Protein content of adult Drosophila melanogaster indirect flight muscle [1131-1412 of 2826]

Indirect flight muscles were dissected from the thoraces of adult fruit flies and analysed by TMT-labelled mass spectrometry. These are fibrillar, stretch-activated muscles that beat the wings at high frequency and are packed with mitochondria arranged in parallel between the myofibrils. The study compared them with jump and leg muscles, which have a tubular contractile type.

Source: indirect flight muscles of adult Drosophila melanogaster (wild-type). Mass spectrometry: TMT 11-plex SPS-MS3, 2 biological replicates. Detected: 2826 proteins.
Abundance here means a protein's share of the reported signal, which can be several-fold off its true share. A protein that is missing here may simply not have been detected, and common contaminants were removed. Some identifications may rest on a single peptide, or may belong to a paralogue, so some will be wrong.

- HDC00195, HDC00195 — 68 ppm
- AGO1, Argonaute protein — 68 ppm
- A0A1B2AJY5, GEO01114p1 — 68 ppm
- Elp6, Elongator complex protein 6 — 68 ppm
- Pp1alpha-96A, Serine/threonine-protein phosphatase — 68 ppm
- Dmel\CG8199, 2-oxoisovalerate dehydrogenase subunit alpha — 68 ppm
- Dmel\CG2993, Uncharacterized protein, isoform B — 68 ppm
- Dmel\CG4884, MIP05919p — 68 ppm
- stai, Stathmin-1 — 67 ppm
- BEST:GH09055, Zinc carboxypeptidase A 1 — 67 ppm
- Dbp80, Dead box protein 80, isoform E — 67 ppm
- HDC15078, HDC15078 — 67 ppm
- Dmel\CG18233, procollagen-proline 4-dioxygenase — 67 ppm
- scu, 3-hydroxyacyl-CoA dehydrogenase type-2 — 67 ppm
- HtrA2, HTRA2-related serine protease, isoform B — 67 ppm
- Dmel\CG7332, Ubiquitin carboxyl-terminal hydrolase MINDY — 67 ppm
- Ance-3, Angiotensin-converting enzyme — 67 ppm
- myo, LD29161p — 67 ppm
- Snx1, RE32163p — 67 ppm
- CG31664, IP12501p — 67 ppm
- Rbp9, IP15810p — 66 ppm
- gammaCop-RA, Coatomer subunit gamma — 66 ppm
- CG4236, CG4236-PA — 66 ppm
- Tnpo, Transportin-1 — 66 ppm
- SelR, Peptide-methionine (R)-S-oxide reductase — 66 ppm
- CG9314, CG9314-PA — 66 ppm
- tobi, RE74917p — 66 ppm
- Dmel\CG5188, Methionine aminopeptidase — 66 ppm
- msk, Ran binding protein 7 — 66 ppm
- Dmel\CG4612, LD36772p — 66 ppm
- eff, Effete, isoform B — 66 ppm
- HDC03861, HDC03861 — 66 ppm
- Nrd1, FI23714p1 — 65 ppm
- udt, LD32918p — 65 ppm
- Mical, Molecule interacting with CasL, isoform K — 65 ppm
- Q8SX90, HL05735p — 65 ppm
- AcCoAS, Acetyl-coenzyme A synthetase — 65 ppm
- Rap2l, small monomeric GTPase — 64 ppm
- Gad1, Glutamic acid decarboxylase 1, isoform D — 64 ppm
- Dmel\CG10801, Uncharacterized protein, isoform B — 64 ppm
- Mpc1, Mitochondrial pyruvate carrier — 64 ppm
- CG9288, COX assembly mitochondrial protein — 64 ppm
- CG2064-RA, FI07747p — 64 ppm
- cpb, F-actin-capping protein subunit beta — 64 ppm
- Dmel\CG2004, LD10016p — 63 ppm
- Dmel\CG3164, Uncharacterized protein, isoform B — 63 ppm
- NHP2, H/ACA snoRNP protein NHP2 — 63 ppm
- CkIIalpha, Casein kinase IIalpha, isoform C — 63 ppm
- mRpL54, Large ribosomal subunit protein mL54 — 63 ppm
- RpL35-RA, GH20886p — 63 ppm
- Ubc4, Ubiquitin conjugating enzyme 4, isoform B — 62 ppm
- CG3257, GH22264p — 62 ppm
- CG42236-RD, RH09117p — 62 ppm
- Henna, Henna mutant bp — 62 ppm
- TrpRS, Tryptophanyl-tRNA synthetase — 62 ppm
- Mtor, Megator, isoform B — 62 ppm
- Targ2, GH17661p — 62 ppm
- Vps28, Vacuolar protein sorting-associated protein 28 homolog — 62 ppm
- Vps11, Vacuolar protein sorting-associated protein 11 homolog — 62 ppm
- FOHSDR, GH01837p — 62 ppm
- NUCB1, Calcium binding EF-hand protein — 62 ppm
- CG8810, GEO02273p1 — 62 ppm
- CtsB1, Cathepsin B1, isoform A — 62 ppm
- CG9112, Reticulocalbin-3 — 61 ppm
- DmP29, LD24657p — 61 ppm
- Dmel\CG6013, GH10002p — 61 ppm
- emb, Embargoed, isoform B — 61 ppm
- A0A1B2AJ61, GEO08202p1 — 61 ppm
- mRpL2, Mitochondrial ribosomal protein L2 — 61 ppm
- SNF4Agamma, FI14001p1 — 61 ppm
- Dmel\CG18547, IP11040p — 61 ppm
- BcDNA.GH02340, BcDNA.GH02340 — 61 ppm
- mRpL53, Mitochondrial ribosomal protein L53 — 61 ppm
- Dmel\CG2065, NADP-retinol dehydrogenase — 61 ppm
- Pkc98E, Protein kinase C — 60 ppm
- CG1140-RB, Succinyl-CoA:3-ketoacid-coenzyme A transferase — 60 ppm
- Dmel\CG12279, Sulfurtransferase — 60 ppm
- Dmel\CG3597, Trans-1,2-dihydrobenzene-1,2-diol dehydrogenase — 60 ppm
- CG43101-RA, MIP29410p1 — 60 ppm
- wrd, Serine/threonine protein phosphatase 2A regulatory subunit — 60 ppm
- nuf-RB, MIP16041p — 60 ppm
- dsd-RA, LD14047p — 60 ppm
- Pdp, GM14286p — 59 ppm
- Acp36DE, Accessory gland protein 36DE, isoform B — 59 ppm
- Dmel\CG11400, GH01142p — 59 ppm
- antr, Antares, isoform A — 59 ppm
- dNAT1, Eukaryotic translation initiation factor 4 gamma 2 — 59 ppm
- mRpS33, Small ribosomal subunit protein mS33 — 59 ppm
- PAPLA1, Phosphatidic acid phospholipase A1, isoform D — 59 ppm
- Sord1, Sorbitol dehydrogenase — 59 ppm
- fmt, Uncharacterized protein, isoform B — 59 ppm
- l(3)87Df, Cytochrome c oxidase assembly protein COX20, mitochondrial — 59 ppm
- Plip-RB, Phosphatidylglycerophosphatase and protein-tyrosine phosphatase 1 — 59 ppm
- sw-RK, RH20911p — 59 ppm
- Rab2, Ras-related protein Rab-2 — 58 ppm
- NdufAF1, Complex I intermediate-associated protein 30, mitochondrial — 58 ppm
- Dmel\CG9705, GEO05625p1 — 58 ppm
- Obp56c, Odorant-binding protein 56c — 58 ppm
- Tom5, RH17559p — 58 ppm
- su(r), Dihydropyrimidine dehydrogenase — 58 ppm
- Smu1, WD40 repeat-containing protein SMU1 — 58 ppm
- HDC06552, HDC06552 — 58 ppm
- CG5414-RA, MIP10137p — 58 ppm
- mRpS28, RH13070p — 58 ppm
- Usp7, Ubiquitin-specific protease 7, isoform C — 57 ppm
- Rab5, Ras-related protein Rab5 — 57 ppm
- brp, Bruchpilot, isoform J — 57 ppm
- CG32441, RE66462p — 57 ppm
- mRpL43, Mitochondrial ribosomal protein L43 — 57 ppm
- RfC3, Replication factor C subunit 3 — 57 ppm
- ctp, Dynein light chain — 57 ppm
- Cdc7, non-specific serine/threonine protein kinase Cdc7 — 57 ppm
- Tom20, LD34461p — 57 ppm
- Rad23, UV excision repair protein RAD23 — 57 ppm
- Fas2, Fasciclin 2, isoform G — 57 ppm
- Dmel\CG9921, RE16337p — 57 ppm
- DMG4-MB6.chr3R.35.021, Metallothionein F, isoform A — 57 ppm
- CG31959, Uncharacterized protein, isoform H — 56 ppm
- Tmem126, Transmembrane protein 126 — 56 ppm
- Smp-30, Smp-30 protein — 56 ppm
- Snap24, Synaptosomal-associated protein — 56 ppm
- Pc, RE66837p — 56 ppm
- mRpS21, Mitochondrial ribosomal protein S21, isoform A — 56 ppm
- ras, Inosine-5'-monophosphate dehydrogenase — 56 ppm
- koi, Klaroid, isoform B — 56 ppm
- Dmel\CG12171, RE01652p — 56 ppm
- Cpr62Bb, Cuticular protein 62Bb, isoform A — 55 ppm
- mRpS7, Mitochondrial ribosomal protein S7, isoform B — 55 ppm
- CG31713, IP04585p — 55 ppm
- RpS21, 40S ribosomal protein S21 — 55 ppm
- CG9798, Elongation of very long chain fatty acids protein — 55 ppm
- Pak, Serine/threonine-protein kinase Pak — 55 ppm
- GstD9-RA, AT21115p — 55 ppm
- ND4, NADH-ubiquinone oxidoreductase chain 4 — 55 ppm
- Pur-alpha, LD15002p — 54 ppm
- RpL36A, IP17351p — 54 ppm
- Dmac2, Distal membrane arm assembly component 2 — 54 ppm
- CG32032, RH42907p — 54 ppm
- MetRS, Methionine--tRNA ligase, cytoplasmic — 54 ppm
- eIF3e, Eukaryotic translation initiation factor 3 subunit E — 54 ppm
- l(1)G0289, LD40707p — 54 ppm
- l(2)09851, Lethal (2) 09851, isoform A — 54 ppm
- Npc2h, GEO08227p1 — 54 ppm
- Frq2, Frequenin-2 — 54 ppm
- CG6718, phospholipase A2 — 54 ppm
- Pcyt2, choline-phosphate cytidylyltransferase — 53 ppm
- Snx3, Sorting nexin-3 — 53 ppm
- Rbcn-3A, Uncharacterized protein DmX — 53 ppm
- Prosbeta1, Proteasome subunit beta — 53 ppm
- Ca-beta, Ca2+-channel-protein-beta-subunit, isoform Q — 53 ppm
- Dmel\CG15456, Migration and invasion enhancer 1 — 53 ppm
- Obp56e, Odorant-binding protein 56e — 53 ppm
- RpS27, 40S ribosomal protein S27 — 53 ppm
- Dmel\CG3587, EG:39E1.2 protein — 52 ppm
- CG17822, FI03704p — 52 ppm
- Dmel\CG1636, LD42063p — 52 ppm
- Q8T964, AT24650p — 52 ppm
- msta-RA, IP12582p — 52 ppm
- mRpS34, Mitochondrial ribosomal protein S34 — 52 ppm
- CG5162, RH13728p — 52 ppm
- mRpL17, Large ribosomal subunit protein bL17m — 52 ppm
- Dmel\CG14708, IP07109p — 52 ppm
- Dmel\CG8323, RE38146p — 52 ppm
- Atg8a, Autophagy-related 8a, isoform A — 52 ppm
- jagn, Jagunal, isoform B — 52 ppm
- EG:63B12.11, EG:63B12.11 protein — 52 ppm
- Hel25E, Helicase at 25E, isoform D — 52 ppm
- Ostgamma, GH11935p — 52 ppm
- Ugt36E1, UDP-glucuronosyltransferase — 52 ppm
- Dmel\CG11134, Probable methylthioribulose-1-phosphate dehydratase — 51 ppm
- Dmel\CG11883, Uncharacterized protein, isoform A — 51 ppm
- hob, Protein hobbit — 51 ppm
- spag, RNA polymerase II-associated protein 3 — 51 ppm
- Hrb27C, Heterogeneous nuclear ribonucleoprotein at 27C, isoform D — 51 ppm
- Marc, FI02892p — 51 ppm
- Cyp9f2, Cyp9f2 — 51 ppm
- Trl, Trithorax-like protein variant A — 51 ppm
- CG17734, RH54117p — 51 ppm
- baf, Barrier to autointegration factor, isoform B — 51 ppm
- Dmel\CG15715, Zinc finger protein 706 — 50 ppm
- mRpL27-RA, FI06434p — 50 ppm
- CNPYb, Canopy b — 50 ppm
- Ist1, IST1 homolog — 50 ppm
- Dmel\CG2861, Uncharacterized protein, isoform E — 50 ppm
- CG13026, IP05440p — 50 ppm
- Dmel\CG2200, dipeptidase E — 50 ppm
- ics, Icarus, isoform A — 50 ppm
- Syb, GEO12465p1 — 50 ppm
- tacc, Transforming acidic coiled-coil protein, isoform K — 50 ppm
- CG15007, IP04416p — 50 ppm
- Obp51a, Odorant binding protein c — 49 ppm
- Vps24, GH14561p — 49 ppm
- wuho-RA, tRNA (guanine-N(7)-)-methyltransferase non-catalytic subunit wuho — 49 ppm
- Pfrx, 6-phosphofructo 2-kinase/fructose 2,6-bisphosphatase long form — 49 ppm
- Dmel\CG10103, IST1 homolog — 49 ppm
- Vha100-1, V-type proton ATPase subunit a — 49 ppm
- anon-EST:Posey268, RE33981p — 49 ppm
- CG9928, RH70154p — 49 ppm
- Usp2, Ubiquitin specific protease 2, isoform H — 49 ppm
- LeuRS, Leucyl-tRNA synthetase, isoform A — 49 ppm
- Dmel\CG7966, Methanethiol oxidase — 48 ppm
- l(2)gl, Lethal (2) giant larvae, isoform G — 48 ppm
- Ugalt, CMP-sialic acid/UDP-galactose transporter — 48 ppm
- Ugt37A3, UDP-glycosyltransferase family 37 member A3 — 48 ppm
- Rac2, Rac2, isoform B — 48 ppm
- Rab14, Rab14, isoform B — 48 ppm
- Plp, Pericentrin-like protein, isoform G — 48 ppm
- Dmel\CG45089, Uncharacterized protein, isoform A — 48 ppm
- CG13163, IP07850p — 48 ppm
- Dmel\CG1983, Pyridoxal phosphate homeostasis protein — 48 ppm
- prominin-like, Prominin-like, isoform F — 48 ppm
- Dmel\CG15386, Uncharacterized protein — 48 ppm
- CG1598, GM18141p — 48 ppm
- VhaAC45, V-type proton ATPase subunit S1 — 48 ppm
- Ar4, LD24696p — 48 ppm
- Dmel\CG10565, LD23875p — 48 ppm
- Dmel\CG34331, Uncharacterized protein, isoform B — 48 ppm
- Kr-h2, Kruppel homolog 2, isoform C — 47 ppm
- Su(var)2-HP2, RE12383p — 47 ppm
- CalpB, Calpain-B, isoform B — 47 ppm
- Nubpl, Iron-sulfur cluster transfer protein Nubpl — 47 ppm
- Syx1A, Syntaxin 1A, isoform C — 47 ppm
- frj, Membrane-bound acylglycerophosphatidylinositol O-acyltransferase frj — 47 ppm
- Dmel\CG4972, Nicalin — 47 ppm
- Dmel\CG5599, Dihydrolipoamide acetyltransferase component of pyruvate dehydrogenase complex — 47 ppm
- ste24a, CAAX prenyl protease — 46 ppm
- Chmp1, Charged multivesicular body protein 1, isoform A — 46 ppm
- CG14523, SD06570p — 46 ppm
- Dmel\CG5554, Thioredoxin-related transmembrane protein 1 — 46 ppm
- CSN5, COP9 signalosome subunit 5, isoform B — 46 ppm
- CG30423-RB, FI09324p — 46 ppm
- caz, Cabeza, isoform D — 46 ppm
- Ttc1, Tetratricopeptide repeat protein 1 — 46 ppm
- CG17108, GH24939p — 46 ppm
- CG15893, Uncharacterized protein, isoform B — 46 ppm
- c12.2, C12.2, isoform A — 45 ppm
- Ggamma30A, Guanine nucleotide-binding protein subunit gamma — 45 ppm
- Dmel\CG1416, LD43819p — 45 ppm
- cos, Costa, isoform B — 45 ppm
- Dmel\CG2006, tRNA-uridine aminocarboxypropyltransferase 1 — 45 ppm
- IleRS, Isoleucyl-tRNA synthetase, isoform A — 44 ppm
- BicD, Bicaudal D, isoform D — 44 ppm
- Dmel\CG31676, GEO08323p1 — 44 ppm
- chic, Profilin — 44 ppm
- ORF3, RNA-dependent DNA polymerase — 44 ppm
- Pdk, Pyruvate dehydrogenase kinase, isoform D — 44 ppm
- SCCRO4, Defective in cullin neddylation protein — 44 ppm
- Fdx1, Ferredoxin 1, isoform B — 44 ppm
- Dmel\CG9393, Metaxin — 44 ppm
- Mipep, SD07787p — 44 ppm
- Uck, Uncharacterized protein, isoform B — 44 ppm
- pn, Prune — 44 ppm
- SLIRP1, GEO13361p1 — 43 ppm
- Mms19, MMS19 nucleotide excision repair protein — 43 ppm
- endos, Endosulfine, isoform A — 43 ppm
- BcDNA:GH05582, Bloated, isoform E — 43 ppm
- Fpps, Farnesyl pyrophosphate synthase — 43 ppm
- Dmel\CG17931, Uncharacterized protein, isoform C — 43 ppm
- Mkk4, MAP kinase kinase 4, isoform A — 43 ppm
- CkIIbeta, Casein kinase II beta subunit, isoform K — 43 ppm
- TORIP, LD31235p — 43 ppm
- Cdc42, Cdc42, isoform C — 43 ppm
- Fatp2, long-chain-fatty-acid--CoA ligase — 43 ppm
- CG16851, Uncharacterized protein, isoform F — 43 ppm
- A9UNH6, RE06041p — 43 ppm
- A0A1B2AJ64, GEO10165p1 — 43 ppm
- Atg18a, Autophagy-related 18a, isoform E — 43 ppm
- Psi, P-element somatic inhibitor, isoform C — 43 ppm
- SmydA-7, LD23906p — 43 ppm
- Rox8, Polyadenylate-binding protein — 43 ppm
- pHCl-1, pH-sensitive chloride channel 1, isoform N — 42 ppm
- Dmel\CG42496, LD37882p1 — 42 ppm
- CG5171-RC, Trehalose 6-phosphate phosphatase — 42 ppm
- Ykt6, LD34211p — 42 ppm
- Dmel\CG12848, IP05433p — 42 ppm
- Nop60B-RC, FI18403p1 — 42 ppm
- Msr-110, Msr-110, isoform C — 42 ppm
- mRpL20, Large ribosomal subunit protein bL20m — 42 ppm
- Vha13, V-type proton ATPase subunit G — 42 ppm
- Inx2, Innexin — 42 ppm
- Cka, Connector of kinase to AP-1, isoform F — 42 ppm
- lwr, Dorsal interacting protein 4 — 42 ppm